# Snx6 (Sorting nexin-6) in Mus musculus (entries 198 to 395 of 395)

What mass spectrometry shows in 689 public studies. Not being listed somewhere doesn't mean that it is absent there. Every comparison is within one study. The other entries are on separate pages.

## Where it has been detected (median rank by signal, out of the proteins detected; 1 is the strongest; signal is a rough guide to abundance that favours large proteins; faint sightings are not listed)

  natural killer cells [#1600 of 4600 (1 study)]
  oocytes [#1400 of 3700 (3 studies, 820 to 1700)]
  pancreatic cancer cells [#2000 of 7100 (1 study)]
  leukemia stem cells [#1800 of 6100 (2 studies, 1500 to 2200)]
  brain [#1600 of 4700 (44 studies, middle half 1200 to 1800)]
  kidney (Mus musculus with Mouse kidney parvovirus) [#1100 of 2100 (1 study)]
  neural retina [#1900 of 6200 (2 studies, 1400 to 2400)]
  Th17 cells [#1600 of 4600 (2 studies, 1500 to 1700)]
  RAW264.7 cells (Mus musculus with Streptococcus suis) [#1300 of 2800 (1 study)]
  corpus callosum [#1700 of 5100 (2 studies, 1300 to 2100)]
  Ba/F3 cells [#1700 of 4900 (3 studies, 1600 to 1800)]
  blastocyst [#1600 of 4400 (3 studies, 1400 to 2600)]
  colon epithelial cells [#1700 of 4700 (5 studies, 650 to 2500)]
  primary myoblasts [#1700 of 5000 (2 studies, 1200 to 2300)]
  cecum [#1600 of 4200 (1 study)]
  intestinal organoids [#1600 of 4600 (3 studies, 1600 to 2700)]
  hippocampus [#1600 of 4500 (35 studies, middle half 1300 to 2100)]
  liver-recruited macrophages [#1700 of 4600 (1 study)]
  muscle stem cells [#1900 of 5900 (2 studies, 860 to 2900)]
  sperm [#1700 of 4600 (2 studies, 1500 to 1800)]
  cerebellum [#1900 of 5700 (8 studies, middle half 1800 to 2100)]
  gonadal white adipocytes [#2200 of 7600 (1 study)]
  Hoxb8 progenitor cells [#1700 of 4800 (1 study)]
  MEF cells [#1800 of 5100 (1 study)]
  neuroblastoma tumor [#2300 of 8200 (2 studies, 1400 to 3200)]
  activated T cells [#1200 of 2300 (1 study)]
  liver [#1800 of 5100 (70 studies, middle half 1400 to 2100)]
  cortex [#1900 of 5400 (2 studies, 1800 to 2000)]
  full-grown oocytes [#1600 of 3800 (2 studies, 1300 to 1900)]
  spinal cord [#1500 of 3300 (5 studies, 1300 to 2100)]
  cardiac outflow tract [#2100 of 6200 (1 study)]
  Pfa1 embryonic fibroblasts [#1400 of 2800 (1 study)]
  KPK cells [#1600 of 3700 (1 study)]
  cardiomyocytes [#2000 of 5800 (2 studies, 1400 to 2600)]
  dentate gyrus [#1600 of 3800 (2 studies, 1300 to 2000)]
  testis [#2000 of 5500 (8 studies, middle half 1500 to 2400)]
  cerebral cortex [#1800 of 4800 (14 studies, middle half 1200 to 2200)]
  brainstem [#1900 of 5000 (2 studies, 1600 to 2100)]
  hypothalamus [#2100 of 6200 (6 studies, 1100 to 2800)]
  distal colon [#2100 of 6000 (1 study)]
  cultured hippocampal neurons [#1800 of 4400 (1 study)]
  renal proximal tubule cells [#1200 of 2000 (1 study)]
  forearm bone [#2200 of 6400 (1 study)]
  bone marrow-derived macrophages (Mus musculus with Mycobacterium avium) [#1300 of 2100 (1 study)]
  pluripotent stem cells [#2300 of 7000 (1 study)]
  AML12 cells [#1800 of 3900 (2 studies, 1200 to 2300)]
  bone marrow monocytes [#1800 of 4100 (1 study)]
  MIN6 cells [#2200 of 5600 (2 studies, 1200 to 3100)]
  tendon [#1600 of 3000 (2 studies, 1000 to 2200)]
  retina [#2000 of 4600 (8 studies, middle half 1700 to 2200)]
  proximal colon [#2200 of 5900 (1 study)]
  ileum [#2300 of 6100 (1 study)]
  left ventricle [#2000 of 4800 (5 studies, 700 to 3000)]
  pelvis [#2300 of 6100 (1 study)]
  IMG microglial cells [#2600 of 7700 (2 studies, 2000 to 3200)]
  muscle satellite cells [#1500 of 2700 (1 study)]
  femur [#2300 of 6200 (1 study)]
  cortico-hippocampal neurons [#1800 of 3800 (1 study)]
  mammary tumor cells [#1600 of 2800 (2 studies, 1400 to 1800)]
  heart [#2000 of 4400 (22 studies, middle half 1400 to 2300)]
  Hepa 1-6 cells [#2300 of 6100 (2 studies, 2200 to 2500)]
  right ventricle [#2100 of 4900 (3 studies, 1600 to 2600)]
  back skin [#1800 of 3600 (1 study)]
  cortical GFP-negative cells [#1900 of 3900 (2 studies, 1600 to 2200)]
  skeletal muscle [#2000 of 4200 (6 studies, 1100 to 2300)]
  activated CD4+ T cells [#2100 of 4600 (2 studies, 2000 to 2100)]
  pulmonary artery smooth muscle cells [#1400 of 2200 (1 study)]
  intestinal crypts [#1900 of 3800 (2 studies, 1700 to 2000)]
  hepatocytes [#2600 of 7100 (2 studies, 2000 to 3200)]
  lymph node fibroblastic reticular cells [#1600 of 2800 (1 study)]
  MPC3 cells [#1600 of 2500 (1 study)]
  gastruloids [#2300 of 5000 (1 study)]
  aortic root [#1600 of 2400 (1 study)]
  intestinal epithelial cells [#2800 of 7300 (1 study)]
  morula [#1900 of 3300 (1 study)]
  Purkinje cells [#1700 of 2600 (1 study)]
  embryonic stem cells [#2300 of 5000 (23 studies, middle half 1800 to 2700)]
  calvaria [#2200 of 4600 (1 study)]
  Hoxb8-FL cells [#1700 of 2600 (1 study)]
  kidney medullary cells [#2200 of 4200 (1 study)]
  rectus femoris muscle [#1800 of 2700 (1 study)]
  small intestine epithelium [#2300 of 4200 (2 studies, 1600 to 3000)]
  forebrain excitatory neurons [#2400 of 4700 (1 study)]
  fetal liver HSPCs [#2200 of 3800 (1 study)]
  granulosa cells [#2100 of 3200 (1 study)]
  CGR8 cells [#2800 of 6000 (1 study)]
  Paneth cells [#2500 of 4600 (1 study)]
  KP-1 cells [#2200 of 3600 (1 study)]
  primary hepatocytes [#2600 of 4900 (2 studies, 2500 to 2700)]
  tibialis anterior muscle [#2000 of 3000 (1 study)]
  nucleus pulposus [#2400 of 4300 (1 study)]
  gastrocnemius muscle [#2600 of 4700 (2 studies, 2400 to 2800)]
  dentate gyrus granule cell layer [#2400 of 3700 (1 study)]
  hippocampal CA pyramidal cell layer [#2400 of 3800 (1 study)]
  Paneth cells (Mus musculus with Salmonella enterica) [#2700 of 4600 (1 study)]
  soleus muscle [#3000 of 4800 (3 studies, 2400 to 3300)]

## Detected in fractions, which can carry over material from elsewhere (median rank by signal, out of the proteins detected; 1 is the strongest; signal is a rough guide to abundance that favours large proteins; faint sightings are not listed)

  liver, extracellular matrix [#270 of 2800 (1 study)]
  brain microvessels, microvascular fragments [#650 of 9100 (1 study)]
  T-cell blasts, T-cell immunological synaptosomes [#490 of 3300 (1 study)]
  brain, synaptoneurosomes [#620 of 4300 (1 study)]
  kidney, nuclear extract [#810 of 7200 (1 study)]
  MH-S cells, extracellular vesicles [#710 of 4300 (1 study)]
  lung, integral membranes [#510 of 2200 (1 study)]
  liver, post-nuclear supernatant [#720 of 3800 (1 study)]
  lung, nuclear extract [#1100 of 7400 (1 study)]
  C2C12 cells, cytoplasm [#1100 of 6900 (1 study)]
  bone marrow, cytoplasm [#1200 of 7300 (1 study)]
  T-cell blasts, exosomes [#830 of 3100 (1 study)]
  striatum synaptosomes, synaptosomes [#760 of 2500 (1 study)]
  brown adipose tissue, mitochondria [#1000 of 4300 (1 study)]
  primary myoblasts, cytoplasm [#990 of 3800 (1 study)]
  hippocampus, synaptosomes [#1100 of 4800 (1 study)]
  small intestinal epithelial cells, cytosol [#1200 of 4900 (1 study)]
  gastrocnemius muscle, soluble fraction [#1100 of 4300 (1 study)]
  heart left ventricle, soluble fraction [#1100 of 3800 (1 study)]
  bone marrow neutrophils, neutrophil extracellular traps [#1300 of 4600 (1 study)]
  pancreas, soluble fraction [#1200 of 4000 (1 study)]
  cerebral cortex, synaptoneurosomes [#1700 of 8600 (1 study)]
  brain endothelial cells, extracellular vesicles [#1300 of 4900 (1 study)]
  heart, membranes [#1400 of 4900 (1 study)]
  hippocampus, cytosol [#1900 of 7800 (1 study)]
  striatum, synaptosomes [#1900 of 7800 (1 study)]
  cerebral cortex, synaptosomes [#1800 of 6400 (2 studies, 1200 to 2300)]
  cerebral cortex, cytosol [#2100 of 8200 (1 study)]
  liver, cytoplasm [#1900 of 6600 (1 study)]

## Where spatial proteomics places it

  cytoplasm [liver]

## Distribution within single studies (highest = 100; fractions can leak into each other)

  kidney 100, liver 52, brain 39
  blastocyst 100, morula 25, MII oocytes 24, 8-cell embryo 19, down to late 2-cell embryo 18
  BV-2 cells 100, cultured microglia 69, microglia 48
  kidney 100, brain 50, liver 40
  kidney 100, lung 99, subcutaneous white adipose tissue 95, gonadal adipose tissue 77, down to skeletal muscle 22
  dorsal spinal cord 100, dorsal root ganglion 55, sciatic nerve 52, paw skin 41
  fractions of neural stem cells: cytosol 100, whole 69, nucleus 21
  fractions of 4T1 cells: large extracellular vesicles 100, 2800 g pellet 83, blebbisomes 39, small extracellular vesicles 37, down to motile vesicles 13

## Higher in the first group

  angiotensin II infusion vs saline [aorta segments of adult male Ldlr-/- mice]: 1.5-fold (n=48)
  blastocyst vs full-grown oocyte [blastocysts from C57BL/6J female x PWK/PhJ male mice, cultured in vitro from 8-cell embryos vs full-grown oocytes of C57BL/6J female mice]: 2.3-fold (n=2)
  M1 polarisation vs M0, wild-type macrophages [conditioned medium (secretome) of cultured wild-type mouse bone marrow-derived macrophages]: 2.1-fold (n=4)
  Cct8 knockout vs wild type, resting [naive CD4 T cells sorted from lymph nodes of mice]: 2.1-fold (n=3)
  neonatal vs normal-hearing adult [cochleae of male BALB/c mice vs cochleae of adult male BALB/c mice]: 2.7-fold (n=3)
  heterozygous Chchd10 mutant knock-in vs wild type [heart tissue of mice]: 1.6-fold (n=4)
  day 4 neutrophils vs day 0 progenitors, control cells [neutrophils differentiated from mouse Hoxb8 cells for 4 days vs mouse Hoxb8 cell-derived progenitors, before differentiation]: 1.8-fold (n=3)
  AML1-ETO-driven vs MLL-AF9-driven leukemia [leukemia stem cell-enriched GFP+Kit+ bone marrow cells from mice transplanted with LSK cells transduced with an oncogene]: 2-fold (n=4)
  32 °C vs 37 °C, both in 350 mOsm/l medium [quiescent primary lung fibroblasts from mice, grown to confluence in culture]: 1.3-fold (n=2)
  day 21 vs day 7 of osteogenic differentiation [matrix vesicles isolated from extracellular matrix of MC3T3-E1 mouse osteoblast cultures]: 1.3-fold (n=3)
  4F mini-oocytes (day 21) vs in vivo fully grown oocytes [oocyte-like cells (mini-oocytes) induced in culture from mouse embryonic stem cells vs fully grown oocytes collected from ovaries of mice]: 3.8-fold (n=3)
  8F mini-oocytes (day 21) vs in vivo fully grown oocytes [oocyte-like cells (mini-oocytes) induced in culture from mouse embryonic stem cells vs fully grown oocytes collected from ovaries of mice]: 3.9-fold (n=3)
  24 h 2D culture of primary hepatocytes vs whole liver [primary hepatocytes isolated from liver of adult male C57BL/6NTac mice and 2D-cultured vs liver of adult male C57BL/6NTac mice]: 2.7-fold (n=8)
  Pkp2 conditional knockout vs control [right ventricle of mice]: 1.6-fold (n=5)

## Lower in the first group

  LPS + IL-4 stimulation vs naive [primary B cells from mouse lymph nodes, activated in culture]: 1.9-fold (n=3)
  anti-CD40 + IL-4 (40 h) vs naive [B cells purified from lymph nodes of adult C57BL/6 mice]: 1.8-fold (n=3)
  anti-IgM (40 h) vs naive [B cells purified from lymph nodes of adult C57BL/6 mice]: 1.9-fold (n=3)
  anti-IgM + anti-CD40 (40 h) vs naive [B cells purified from lymph nodes of adult C57BL/6 mice]: 2-fold (n=3)
  anti-IgM + anti-CD40 + IL-4 (40 h) vs naive [B cells purified from lymph nodes of adult C57BL/6 mice]: 2-fold (n=3)
  anti-IgM + IL-4 (40 h) vs naive [B cells purified from lymph nodes of adult C57BL/6 mice]: 2-fold (n=3)
  CPT1 inhibitor vs none, both under mTOR inhibitor for 5 days [single pre-implantation mouse embryos]: 1.5-fold (n=4)
  FOXO inhibitor vs none, both with L-carnitine under mTOR inhibitor for 5 days [single pre-implantation mouse embryos]: 1.9-fold (n=5)
  CD3/CD28 activation for 48 h vs non-stimulated, empty vector [primary CD4+ T cells from mice transduced with an empty vector]: 1.6-fold (n=4)
  CRM12 C. rodentium-attached cells (6 dpi) vs uninfected [EpCAM+ colonic epithelial cells sorted from distal colon of C57BL/6 mice]: 1.4-fold (n=3)
  CYLD-deficient vs wild-type, day 4 of reprogramming [mouse embryonic fibroblasts and early iPSC colonies during reprogramming with Yamanaka factors]: 1.7-fold (n=3)
  24 h of epiblast-like cell induction vs untreated [mouse embryonic stem cells (E14TG2a) differentiated towards epiblast-like cells]: 1.6-fold (n=4)
  48 h of epiblast-like cell induction vs untreated [mouse embryonic stem cells (E14TG2a) differentiated towards epiblast-like cells]: 2.5-fold (n=4)
  72 h of epiblast-like cell induction vs untreated [mouse embryonic stem cells (E14TG2a) differentiated towards epiblast-like cells]: 2.3-fold (n=4)
  epiblast-like stem cells (72 h) vs 2iL ground state [mouse E14Tg2a embryonic stem cells]: 2.2-fold (n=3)
  2iL to serum/LIF for 3 days vs 2iL [mouse E14Tg2a embryonic stem cells]: 2.6-fold (n=3)
  epiblast-like cells (48 h differentiation) vs naive embryonic stem cells, both wild type [epiblast-like cells differentiated for 48 h from mouse J1 embryonic stem cells vs naive mouse J1 embryonic stem cells cultured in 2i/LIF]: 1.6-fold (n=3)
  48 h vs 0 h [mouse embryonic stem cell-derived gastruloids]: 1.8-fold (n=3)
  72 h vs 0 h [mouse embryonic stem cell-derived gastruloids]: 1.6-fold (n=3)
  wild-type Citrobacter rodentium infection vs uninfected [intestinal epithelial cells isolated from the colon of mice]: 1.4-fold (n=2)
  osmotic stress (sucrose 450 mosm/L, 24 h) vs control medium, both mock transfected [mouse embryonic fibroblast (MEF) cells]: 1.5-fold (n=5)
  postnatal day 5 vs day 2 [oocytes isolated from mouse ovaries]: 2.9-fold (n=6)
  postnatal day 10 vs day 5 [oocytes isolated from mouse ovaries]: 1.6-fold (n=6)
  postnatal day 15 vs day 10 [oocytes isolated from mouse ovaries]: 2-fold (n=6)

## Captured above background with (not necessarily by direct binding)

  CD5-OST pull-down vs wild-type control pull-down, anti-CD3 and anti-CD4 stimulation for 30 s [Strep-Tactin pull-downs from short-term expanded primary CD4+ T cells of mice]: quantified only in CD5 30 s (n=3)
  CD5-OST pull-down vs wild-type control pull-down, anti-CD3 and anti-CD4 stimulation for 300 s [Strep-Tactin pull-downs from short-term expanded primary CD4+ T cells of mice]: quantified only in CD5 300 s (n=3)

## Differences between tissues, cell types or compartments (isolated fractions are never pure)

  MoVes vs small EVs [extracellular vesicles from mouse 4T1 breast cancer cells]: 2.2-fold lower (n=3)
  MoVes vs large EVs [extracellular vesicles from mouse 4T1 breast cancer cells]: 7.7-fold lower (n=3)
  GFP-positive interneurons vs GFP-negative cells, both from sham mice [Mus musculus]: 2-fold lower (n=6)
  cTECs vs mTECs [Mus musculus]: 1.4-fold higher (n=3)
  dorsal spinal cord vs dorsal root ganglia [Mus musculus]: 1.8-fold higher (n=6)
  kidney vs brain [Mus musculus]: 2.5-fold higher (n=2)
  kidney vs brain [Mus musculus]: 2-fold higher (n=2)
  kidney vs liver, ZT4 [Mus musculus nuclear extract]: 4.4-fold higher (n=3)
  kidney vs liver, ZT7 [Mus musculus nuclear extract]: 4.2-fold higher (n=3)
  kidney vs liver, ZT10 [Mus musculus nuclear extract]: 3.5-fold higher (n=3)
  liver vs brain [Mus musculus]: 1.3-fold higher (n=2)
  lung vs kidney [Mus musculus]: 1.6-fold lower (n=3)
  lung vs liver [Mus musculus membranes]: 3.4-fold higher (n=3)
  lung vs liver, ZT7 [Mus musculus nuclear extract]: 3.2-fold higher (n=3)
  lung vs liver, ZT10 [Mus musculus nuclear extract]: 2.1-fold higher (n=3)
  nucleus vs whole cell input [mouse neural stem cells]: 3.2-fold lower (n=4)
  nucleus vs cytosol [mouse neural stem cells]: 4.7-fold lower (n=4)
  sorted mast cells vs total peritoneal exudate cells [Mus musculus]: 1.7-fold lower (n=6)
  pDC vs cDC1 [Mus musculus]: 1.6-fold lower (n=4)
  TIS vs parental cell lysate [Mus musculus T-cell blasts]: 5.6-fold higher (n=3)
  exosomes vs parental cell lysate [Mus musculus T-cell blasts]: 3.2-fold higher (n=3)
  TIS vs parental cell lysate [Mus musculus T-cell blasts]: 6.8-fold higher (n=3)
  exosomes vs parental cell lysate [Mus musculus T-cell blasts]: 1.9-fold higher (n=3)

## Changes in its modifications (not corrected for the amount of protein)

  Y320 phosphotyrosine (Q6P8X1): Fgfr2 lacking exon 18 vs full-length Fgfr2 [mouse NMuMG mammary epithelial cells stably expressing the indicated construct]: 2.5-fold higher (n=3)